Tween-20 extracted fraction of mouse Ba/F3 cells expressing FLT3-ITD in the tyrosine kinase domain (1 to 210 of 5885)

Ba/F3 is a mouse pro-B cell line that normally depends on interleukin-3. Here it carries a human-disease-type FLT3 receptor with an internal tandem duplication inserted in the tyrosine kinase domain, a variant linked to poor response to kinase inhibitors in acute myeloid leukemia. Untreated cells were taken through sequential chemical extraction. After digitonin released the cytosol and salt released a further soluble fraction, Tween-20 was used to solubilize organelle contents, producing this third fraction.

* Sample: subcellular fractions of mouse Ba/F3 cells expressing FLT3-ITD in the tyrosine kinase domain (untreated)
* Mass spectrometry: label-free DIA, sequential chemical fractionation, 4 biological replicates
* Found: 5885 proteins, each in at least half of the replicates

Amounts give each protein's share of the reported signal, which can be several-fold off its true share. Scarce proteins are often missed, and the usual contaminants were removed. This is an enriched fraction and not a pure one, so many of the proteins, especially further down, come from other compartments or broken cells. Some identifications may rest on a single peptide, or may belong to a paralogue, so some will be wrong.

1. Calreticulin (Calr)  7.5%, known location: endoplasmic reticulum and cytoplasm
2. Protein disulfide-isomerase (P4hb)  5.6%, known location: endoplasmic reticulum and melanosome
3. Endoplasmin (Hsp90b1)  4.6%, known location: endoplasmic reticulum and sarcoplasmic reticulum lumen
4. Protein disulfide-isomerase A3 (Pdia3)  3.4%, known location: endoplasmic reticulum and melanosome
5. Endoplasmic reticulum chaperone BiP (Hspa5)  3.2%, known location: endoplasmic reticulum and melanosome
6. 10 kDa heat shock protein, mitochondrial (Hspe1)  1.6%, known location: mitochondrion
7. Protein disulfide-isomerase A6 (Pdia6)  1.5%, known location: endoplasmic reticulum and cell membrane
8. Glucosidase 2 subunit beta (Prkcsh)  1%, known location: endoplasmic reticulum
9. Prenylcysteine oxidase 1-like (Pcyox1l)  1%, known location: secreted
10. Hypoxia up-regulated protein 1 (Hyou1)  0.98%, known location: endoplasmic reticulum
11. Malate dehydrogenase, mitochondrial (Mdh2)  0.98%, known location: mitochondrion
12. Neutral alpha-glucosidase AB (Ganab)  0.94%, known location: endoplasmic reticulum and Golgi
13. Adenylate kinase 2, mitochondrial (Ak2)  0.87%, known location: mitochondrion
14. Sterol carrier protein 2 (Scp2)  0.83%, known location: cytoplasm and peroxisome
15. Protein disulfide-isomerase A4 (Pdia4)  0.82%, known location: endoplasmic reticulum and melanosome
16. ERO1-like protein alpha (Ero1a)  0.76%, known location: endoplasmic reticulum and Golgi
17. Heat shock cognate 71 kDa protein (Hspa8)  0.7%, known location: cytoplasm and melanosome
18. Prolyl 4-hydroxylase subunit alpha-1 (P4ha1)  0.61%, known location: endoplasmic reticulum
19. Hexokinase-2 (Hk2)  0.55%, known location: mitochondrion and cytoplasm
20. Peptidyl-prolyl cis-trans isomerase A (Ppia)  0.53%, known location: cytoplasm and secreted
21. Catalase (Cat)  0.5%, known location: peroxisome
22. Endoplasmic reticulum resident protein 29 (Erp29)  0.49%, known location: endoplasmic reticulum and melanosome
23. Peroxisomal multifunctional enzyme type 2 (Hsd17b4)  0.49%, known location: peroxisome
24. Heterogeneous nuclear ribonucleoproteins A2/B1 (Hnrnpa2b1)  0.44%, known location: nucleus and nucleoplasm
25. Lymphocyte antigen 6E (Ly6e)  0.43%, known location: cell membrane
26. Calumenin (Calu)  0.43%, known location: endoplasmic reticulum and Golgi
27. Stress-70 protein, mitochondrial (Hspa9)  0.43%, known location: mitochondrion and nucleus
28. 60 kDa heat shock protein, mitochondrial (Hspd1)  0.41%, known location: mitochondrion
29. Hexokinase-1 (Hk1)  0.39%, known location: mitochondrion and cytoplasm
30. Ces2g  0.39%
31. Pyruvate kinase PKM (Pkm)  0.38%, known location: cytoplasm and nucleus
32. Prostaglandin G/H synthase 1 (Ptgs1)  0.38%, known location: microsome membrane and endoplasmic reticulum
33. Electron transfer flavoprotein subunit beta (Etfb)  0.36%, known location: mitochondrion
34. Heterogeneous nuclear ribonucleoprotein A1 (Hnrnpa1)  0.36%, known location: nucleus and cytoplasm
35. Heterogeneous nuclear ribonucleoprotein F (Hnrnpf)  0.35%, known location: nucleus and nucleoplasm
36. LRP chaperone MESD (Mesd)  0.34%, known location: endoplasmic reticulum
37. Heat shock protein HSP 90-beta (Hsp90ab1)  0.34%, known location: cytoplasm and melanosome
38. Thioredoxin-dependent peroxide reductase, mitochondrial (Prdx3)  0.34%, known location: mitochondrion and cytoplasm
39. 3-ketoacyl-CoA thiolase A, peroxisomal (Acaa1a)  0.32%, known location: peroxisome
40. Voltage-gated monoatomic cation channel TMEM109 (Tmem109)  0.31%, known location: nucleus and endoplasmic reticulum
41. Aspartate aminotransferase, mitochondrial (Got2)  0.31%, known location: mitochondrion and cell membrane
42. Thioredoxin domain-containing protein 12 (Txndc12)  0.29%, known location: endoplasmic reticulum
43. Peroxiredoxin-5, mitochondrial (Prdx5)  0.29%, known location: mitochondrion and cytoplasm
44. Thioredoxin domain-containing protein 5 (Txndc5)  0.29%, known location: endoplasmic reticulum
45. Sterol-4-alpha-carboxylate 3-dehydrogenase, decarboxylating (Nsdhl)  0.29%, known location: endoplasmic reticulum and lipid droplet
46. Profilin-1 (Pfn1)  0.28%, known location: cytoplasm and cytoskeleton
47. Serine/arginine-rich splicing factor 2 (Srsf2)  0.28%, known location: nucleus and nucleoplasm
48. Aconitate hydratase, mitochondrial (Aco2)  0.27%, known location: mitochondrion
49. Aldehyde dehydrogenase, mitochondrial (Aldh2)  0.27%, known location: mitochondrion
50. Macrophage migration inhibitory factor (Mif)  0.26%, known location: secreted and cytoplasm
51. Heat shock protein 75 kDa, mitochondrial (Trap1)  0.25%, known location: mitochondrion
52. Endoplasmic reticulum resident protein 44 (Erp44)  0.25%, known location: endoplasmic reticulum
53. Procollagen galactosyltransferase 1 (Colgalt1)  0.25%, known location: endoplasmic reticulum
54. Heterogeneous nuclear ribonucleoprotein K (Hnrnpk)  0.25%, known location: cytoplasm and nucleus
55. Transgelin-2 (Tagln2)  0.25%
56. Peptidyl-prolyl cis-trans isomerase FKBP2 (Fkbp2)  0.25%, known location: endoplasmic reticulum
57. Nucleolin (Ncl)  0.24%, known location: nucleus and nucleolus
58. Protein canopy homolog 2 (Cnpy2)  0.24%, known location: endoplasmic reticulum
59. DnaJ homolog subfamily B member 11 (Dnajb11)  0.23%, known location: endoplasmic reticulum
60. UDP-glucose:glycoprotein glucosyltransferase 1 (Uggt1)  0.22%, known location: endoplasmic reticulum
61. Phosphoglycerate kinase 1 (Pgk1)  0.21%, known location: cytoplasm and cytosol
62. Fructose-bisphosphate aldolase A (Aldoa)  0.21%, known location: cytoplasm and myofibril
63. Galectin-1 (Lgals1)  0.21%, known location: secreted and extracellular space
64. Serum paraoxonase/lactonase 3 (Pon3)  0.2%, known location: secreted and extracellular space
65. Heterogeneous nuclear ribonucleoprotein A/B (Hnrnpab)  0.19%, known location: nucleus and cytoplasm
66. Elongation factor 1-alpha 1 (Eef1a1)  0.19%, known location: cytoplasm and nucleus
67. Synaptic vesicle membrane protein VAT-1 homolog (Vat1)  0.19%, known location: cytoplasm and mitochondrion
68. Heat shock 70 kDa protein 13 (Hspa13)  0.19%, known location: microsome and endoplasmic reticulum
69. Protein FAM136A (Fam136a)  0.19%
70. Nucleobindin-1 (Nucb1)  0.18%, known location: Golgi and cytoplasm
71. Isocitrate dehydrogenase [NAD] subunit alpha, mitochondrial (Idh3a)  0.18%, known location: mitochondrion
72. Nucleophosmin (Npm1)  0.18%, known location: nucleus and nucleolus
73. Myeloid-derived growth factor (Mydgf)  0.18%, known location: secreted and endoplasmic reticulum
74. Electron transfer flavoprotein subunit alpha, mitochondrial (Etfa)  0.18%, known location: mitochondrion
75. Mroh6  0.18%
76. Heterogeneous nuclear ribonucleoproteins C1/C2 (Hnrnpc)  0.17%, known location: nucleus
77. Heterogeneous nuclear ribonucleoprotein U (Hnrnpu)  0.17%, known location: nucleus and chromosome
78. Ornithine aminotransferase, mitochondrial (Oat)  0.17%, known location: mitochondrion
79. Calnexin (Canx)  0.17%, known location: endoplasmic reticulum and mitochondrion
80. Reticulocalbin-1 (Rcn1)  0.17%, known location: endoplasmic reticulum
81. Stromal cell-derived factor 2-like protein 1 (Sdf2l1)  0.17%, known location: endoplasmic reticulum
82. L-lactate dehydrogenase A chain (Ldha)  0.16%, known location: cytoplasm
83. Mesencephalic astrocyte-derived neurotrophic factor (Manf)  0.16%, known location: secreted and endoplasmic reticulum
84. Elongation factor Tu, mitochondrial (Tufm)  0.16%, known location: mitochondrion
85. Complement component 1 Q subcomponent-binding protein, mitochondrial (C1qbp)  0.15%, known location: mitochondrion and nucleus
86. Reticulon-3 (Rtn3)  0.15%, known location: endoplasmic reticulum and Golgi
87. Chromobox protein homolog 3 (Cbx3)  0.15%, known location: nucleus
88. Transitional endoplasmic reticulum ATPase (Vcp)  0.15%, known location: cytoplasm and cytosol
89. Tubulin beta-5 chain (Tubb5)  0.15%, known location: cytoplasm and cytoskeleton
90. Regulator of microtubule dynamics protein 1 (Rmdn1)  0.15%, known location: cytoplasm and cytoskeleton
91. Hist4h4  0.15%
92. Ccdc58  0.15%
93. Ferritin light chain 1 (Ftl1)  0.14%, known location: cytoplasm and cytoplasmic vesicle
94. Heat shock protein HSP 90-alpha (Hsp90aa1)  0.14%, known location: nucleus and cytoplasm
95. Endoplasmic reticulum aminopeptidase 1 (Erap1)  0.14%, known location: endoplasmic reticulum
96. Phosphoglycerate mutase 1 (Pgam1)  0.14%
97. Alpha-2-macroglobulin receptor-associated protein (Lrpap1)  0.14%, known location: rough endoplasmic reticulum lumen and endoplasmic reticulum
98. Alpha-enolase (Eno1)  0.14%, known location: cytoplasm and cell membrane
99. Cytochrome c, somatic (Cycs)  0.14%, known location: mitochondrion
100. Procollagen-lysine,2-oxoglutarate 5-dioxygenase 1 (Plod1)  0.14%, known location: rough endoplasmic reticulum membrane
101. Heterogeneous nuclear ribonucleoprotein D0 (Hnrnpd)  0.14%, known location: nucleus and cytoplasm
102. Triosephosphate isomerase (Tpi1)  0.14%, known location: cytoplasm
103. Succinyl-CoA:3-ketoacid coenzyme A transferase 1, mitochondrial (Oxct1)  0.14%, known location: mitochondrion
104. Serine hydroxymethyltransferase, mitochondrial (Shmt2)  0.14%, known location: mitochondrion and cytoplasm
105. ATP-dependent RNA helicase DDX39A (Ddx39a)  0.13%, known location: nucleus and cytoplasm
106. Zadh2  0.13%
107. Citrate synthase, mitochondrial (Cs)  0.13%, known location: mitochondrion
108. Peptidyl-prolyl cis-trans isomerase B (Ppib)  0.13%, known location: endoplasmic reticulum and melanosome
109. Adenylate kinase 4, mitochondrial (Ak4)  0.13%, known location: mitochondrion
110. Prenylcysteine oxidase 1 (Pcyox1)  0.13%, known location: lysosome
111. Tumor protein D54 (Tpd52l2)  0.13%
112. Fumarate hydratase, mitochondrial (Fh)  0.12%, known location: mitochondrion and cytoplasm
113. Reticulon-4 (Rtn4)  0.12%, known location: endoplasmic reticulum and cell membrane
114. Ras-related protein Rap-1b (Rap1b)  0.12%, known location: cell membrane and cytoplasm
115. Succinate--CoA ligase [ADP/GDP-forming] subunit alpha, mitochondrial (Suclg1)  0.12%, known location: mitochondrion
116. Lanosterol synthase (Lss)  0.12%, known location: endoplasmic reticulum
117. Cofilin-1 (Cfl1)  0.12%, known location: nucleus and cytoplasm
118. 14-3-3 protein zeta/delta (Ywhaz)  0.12%, known location: cytoplasm and melanosome
119. Beta-glucuronidase (Gusb)  0.12%, known location: lysosome and endoplasmic reticulum
120. Glutaredoxin-related protein 5, mitochondrial (Glrx5)  0.12%, known location: mitochondrion
121. Poly(rC)-binding protein 1 (Pcbp1)  0.11%, known location: nucleus and cytoplasm
122. High mobility group protein B2 (Hmgb2)  0.11%, known location: nucleus and chromosome
123. GTP:AMP phosphotransferase AK3, mitochondrial (Ak3)  0.11%, known location: mitochondrion
124. 14-3-3 protein epsilon (Ywhae)  0.11%, known location: nucleus and cytoplasm
125. NAD-dependent malic enzyme, mitochondrial (Me2)  0.11%, known location: mitochondrion
126. Annexin A2 (Anxa2)  0.11%, known location: secreted and extracellular space
127. Solute carrier family 2, facilitated glucose transporter member 3 (Slc2a3)  0.11%, known location: cell membrane and perikaryon
128. Spliceosome RNA helicase Ddx39b (Ddx39b)  0.11%, known location: nucleus and cytoplasm
129. Oxygen-dependent coproporphyrinogen-III oxidase, mitochondrial (Cpox)  0.11%, known location: mitochondrion
130. Serine/arginine-rich splicing factor 1 (Srsf1)  0.11%, known location: cytoplasm and nucleus
131. Eukaryotic translation initiation factor 5A-1 (Eif5a)  0.11%, known location: cytoplasm and nucleus
132. Serine/arginine-rich splicing factor 7 (Srsf7)  0.1%, known location: nucleus and cytoplasm
133. High mobility group protein B1 (Hmgb1)  0.1%, known location: nucleus and cytoplasm
134. TAR DNA-binding protein 43 (Tardbp)  0.1%, known location: nucleus and cytoplasm
135. Sodium/potassium-transporting ATPase subunit beta-3 (Atp1b3)  0.1%, known location: apical cell membrane and basolateral cell membrane
136. Basigin (Bsg)  0.099%, known location: cell membrane and photoreceptor inner segment
137. Monofunctional C1-tetrahydrofolate synthase, mitochondrial (Mthfd1l)  0.098%, known location: mitochondrion
138. Transcription intermediary factor 1-beta (Trim28)  0.098%, known location: nucleus
139. Small ribosomal subunit protein uS2 (Rpsa)  0.098%, known location: cell membrane and cytoplasm
140. Thioredoxin (Txn)  0.097%, known location: nucleus and cytoplasm
141. Isocitrate dehydrogenase [NADP], mitochondrial (Idh2)  0.097%, known location: mitochondrion
142. Amino acid transporter heavy chain SLC3A2 (Slc3a2)  0.096%, known location: apical cell membrane and cell membrane
143. Superoxide dismutase [Mn], mitochondrial (Sod2)  0.096%, known location: mitochondrion
144. Heterogeneous nuclear ribonucleoprotein H (Hnrnph1)  0.095%, known location: nucleus and nucleoplasm
145. Lysophosphatidic acid phosphatase type 6 (Acp6)  0.095%, known location: mitochondrion
146. Atlastin-3 (Atl3)  0.094%, known location: endoplasmic reticulum
147. Acetyl-CoA acetyltransferase, mitochondrial (Acat1)  0.093%, known location: mitochondrion
148. Multifunctional procollagen lysine hydroxylase and glycosyltransferase LH3 (Plod3)  0.092%, known location: rough endoplasmic reticulum and endoplasmic reticulum
149. CCHC-type zinc finger nucleic acid binding protein (Cnbp)  0.091%, known location: nucleus and cytoplasm
150. Splicing factor U2AF 65 kDa subunit (U2af2)  0.091%, known location: nucleus
151. Coiled-coil-helix-coiled-coil-helix domain-containing protein 2 (Chchd2)  0.09%, known location: nucleus and mitochondrion
152. Glutamate dehydrogenase 1, mitochondrial (Glud1)  0.09%, known location: mitochondrion and endoplasmic reticulum
153. Succinate--CoA ligase [GDP-forming] subunit beta, mitochondrial (Suclg2)  0.09%, known location: mitochondrion
154. Idh3b  0.09%
155. Plastin-2 (Lcp1)  0.089%, known location: cytoplasm and cytoskeleton
156. Lipid droplet-associated hydrolase (Ldah)  0.088%, known location: lipid droplet and endoplasmic reticulum
157. Heterogeneous nuclear ribonucleoprotein A0 (Hnrnpa0)  0.087%, known location: nucleus
158. Dehydrogenase/reductase SDR family member 7 (Dhrs7)  0.087%, known location: endoplasmic reticulum
159. Chromobox protein homolog 1 (Cbx1)  0.086%, known location: nucleus
160. Activated RNA polymerase II transcriptional coactivator p15 (Sub1)  0.086%, known location: nucleus
161. Guanine nucleotide-binding protein G(I)/G(S)/G(T) subunit beta-2 (Gnb2)  0.085%, known location: cytoplasm and perinuclear region
162. Protein canopy homolog 4 (Cnpy4)  0.085%, known location: secreted
163. EMILIN-2 (Emilin2)  0.084%, known location: secreted and extracellular space
164. Eukaryotic initiation factor 4A-I (Eif4a1)  0.084%, known location: cytoplasm and perinuclear region
165. Ras-related protein Rab-7a (Rab7a)  0.083%, known location: cytoplasmic vesicle and phagosome membrane
166. Rho-related GTP-binding protein RhoG (Rhog)  0.083%, known location: cell membrane
167. Lysosomal alpha-mannosidase (Man2b1)  0.083%, known location: lysosome
168. Naca  0.082%
169. Elongation factor 1-gamma (Eef1g)  0.081%
170. Interferon-induced transmembrane protein 1 (Ifitm1)  0.081%, known location: cell membrane and lysosome
171. Inactive C-alpha-formylglycine-generating enzyme 2 (Sumf2)  0.081%, known location: endoplasmic reticulum
172. Asna1  0.08%
173. Large ribosomal subunit protein P2 (Rplp2)  0.08%
174. Osteopontin (Spp1)  0.08%, known location: secreted
175. Lysosome-associated membrane glycoprotein 2 (Lamp2)  0.078%, known location: lysosome and endosome membrane
176. 3-hydroxyisobutyrate dehydrogenase, mitochondrial (Hibadh)  0.077%, known location: mitochondrion
177. Transforming growth factor beta-1 proprotein (Tgfb1)  0.077%, known location: secreted and extracellular space
178. Sodium/potassium-transporting ATPase subunit alpha-1 (Atp1a1)  0.077%, known location: cell membrane and basolateral cell membrane
179. Enoyl-CoA delta isomerase 1, mitochondrial (Eci1)  0.073%, known location: mitochondrion
180. Mitochondrial fission 1 protein (Fis1)  0.073%, known location: mitochondrion and peroxisome
181. Carnitine O-palmitoyltransferase 2, mitochondrial (Cpt2)  0.073%, known location: mitochondrion
182. Heterogeneous nuclear ribonucleoprotein L (Hnrnpl)  0.073%, known location: nucleus and nucleoplasm
183. Large ribosomal subunit protein eL8 (Rpl7a)  0.073%, known location: cytoplasm
184. Peroxisomal acyl-coenzyme A oxidase 1 (Acox1)  0.071%, known location: peroxisome
185. Phosphatidylethanolamine-binding protein 1 (Pebp1)  0.071%, known location: cytoplasm
186. ATP synthase F(1) complex catalytic subunit beta, mitochondrial (Atp5f1b)  0.071%, known location: mitochondrion
187. Golgi phosphoprotein 3-like (Golph3l)  0.071%, known location: Golgi
188. Protein canopy homolog 3 (Cnpy3)  0.07%, known location: endoplasmic reticulum
189. Guanine nucleotide-binding protein G(i) subunit alpha-2 (Gnai2)  0.07%, known location: cytoplasm and cytoskeleton
190. CD44 antigen (Cd44)  0.069%, known location: cell membrane and cell projection
191. Cell division control protein 42 homolog (Cdc42)  0.069%, known location: cell membrane and midbody
192. Retinol dehydrogenase 11 (Rdh11)  0.069%, known location: endoplasmic reticulum
193. Ras-related protein Rab-5C (Rab5c)  0.068%, known location: cell membrane and early endosome membrane
194. 14-3-3 protein gamma (Ywhag)  0.067%, known location: cytoplasm and cytosol
195. Y-box-binding protein 1 (Ybx1)  0.067%, known location: cytoplasm and nucleus
196. Beta-galactosidase (Glb1)  0.067%, known location: lysosome
197. Cathepsin Z (Ctsz)  0.066%, known location: lysosome
198. Sorting nexin-3 (Snx3)  0.066%, known location: early endosome and cytoplasmic vesicle
199. Large ribosomal subunit protein eL18 (Rpl18)  0.066%, known location: cytoplasm and cytosol
200. Gm5483  0.066%
201. Peroxisomal acyl-coenzyme A oxidase 3 (Acox3)  0.065%, known location: peroxisome
202. Small nuclear ribonucleoprotein Sm D3 (Snrpd3)  0.065%, known location: cytoplasm and cytosol
203. Glutaminase kidney isoform, mitochondrial (Gls)  0.065%, known location: mitochondrion and cytoplasm
204. Rho GDP-dissociation inhibitor 1 (Arhgdia)  0.064%, known location: cytoplasm
205. Poly(rC)-binding protein 2 (Pcbp2)  0.064%, known location: nucleus and cytoplasm
206. Ras-related C3 botulinum toxin substrate 2 (Rac2)  0.064%, known location: cytoplasm and membrane
207. Dihydrolipoyl dehydrogenase, mitochondrial (Dld)  0.063%, known location: mitochondrion and nucleus
208. Peptidyl-prolyl cis-trans isomerase FKBP1A (Fkbp1a)  0.063%, known location: cytoplasm and cytosol
209. Elongation factor G, mitochondrial (Gfm1)  0.062%, known location: mitochondrion
210. RNA-binding protein 3 (Rbm3)  0.062%, known location: nucleus and cytoplasm

The most abundant proteins are ER luminal chaperones and folding enzymes such as calreticulin, protein disulfide-isomerases, endoplasmin and BiP. Mitochondrial matrix proteins (Hspe1, Mdh2, Hspa9) and peroxisomal enzymes (catalase, Hsd17b4, Acaa1a) also rank high, so the detergent releases the contents of several membrane-bound organelles.